Erythrocyte membrane protein band 4.1 like 3 (EPB41L3) in Gallus gallus

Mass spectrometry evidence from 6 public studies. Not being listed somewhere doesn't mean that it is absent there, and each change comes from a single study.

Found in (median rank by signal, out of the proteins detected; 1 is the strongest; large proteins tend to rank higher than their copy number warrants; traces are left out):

brain	#640 of 6300 (1 study)
bursa of Fabricius (Gallus gallus with Reticuloendotheliosis virus)	#1300 of 5600 (1 study)
chondrogenic micromass culture	#2200 of 5900 (1 study)
midbrain	#2400 of 5800 (1 study)

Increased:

chondrogenic micromass cultures from chicken embryonic limb bud chondroprogenitor cells; day 6 vs day 1 of chondrogenic culture: 1.6x (n=3)

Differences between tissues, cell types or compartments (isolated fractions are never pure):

Gallus gallus embryo cells; migrasomes (collagen) vs cell body: 2.3x higher (n=3)

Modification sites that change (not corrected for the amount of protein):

S449 phosphorylation (A0A1D5PTD2): chicken embryos (blastoderm); cold storage at 16 °C for 1 day vs fresh: 1.4x higher (n=3)
S449 phosphorylation (A0A1D5PTD2): chicken embryos (blastoderm); diapause (cold storage at 16 °C for about a week) vs fresh: 1.4x higher (n=3)
S449 phosphorylation (A0A1D5PTD2): chicken embryos (blastoderm); 4 h incubation at 37.8 °C vs diapause: 1.6x lower (n=3)
T475 phosphorylation (A0A1D5PTD2): chicken embryos (blastoderm); diapause (cold storage at 16 °C for about a week) vs fresh: 1.6x lower (n=3)
T475 phosphorylation (A0A1D5PTD2): chicken embryos (blastoderm); 4 h incubation at 37.8 °C vs diapause: 1.6x higher (n=3)
T498 phosphorylation (A0A1D5PTD2): chicken embryos (blastoderm); cold storage at 16 °C for 1 day vs fresh: 1.5x higher (n=3)